== Toxoplasma gondii myosin H (TGGT1_243250) ==

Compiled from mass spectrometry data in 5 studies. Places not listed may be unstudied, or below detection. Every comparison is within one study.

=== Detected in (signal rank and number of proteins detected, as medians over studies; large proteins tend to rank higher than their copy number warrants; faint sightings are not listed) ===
- tachyzoites	rank 900 of 4400 (3 studies, 220 to 910)
- cultured cells	rank 930 of 2600 (1 study)

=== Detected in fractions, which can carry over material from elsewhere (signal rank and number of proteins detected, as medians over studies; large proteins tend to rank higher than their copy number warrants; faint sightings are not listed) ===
- tachyzoites, cytoskeleton	rank 260 of 980 (1 study)